Title: JEQ12_016792 (Heat shock 70 kDa protein 4) in Ovis aries

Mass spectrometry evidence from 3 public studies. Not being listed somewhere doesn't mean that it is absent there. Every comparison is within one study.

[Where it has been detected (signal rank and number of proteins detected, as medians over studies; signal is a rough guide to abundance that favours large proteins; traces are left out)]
  lymphatic muscle cells: #230 of 770 (1 study)
  liver: #880 of 4800 (1 study)

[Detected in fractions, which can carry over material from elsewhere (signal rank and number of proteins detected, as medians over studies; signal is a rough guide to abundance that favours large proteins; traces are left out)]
  amniotic epithelial cells, culture medium: #490 of 2400 (1 study)
  amniotic epithelial cells, microvesicle-depleted culture medium: #520 of 2100 (1 study)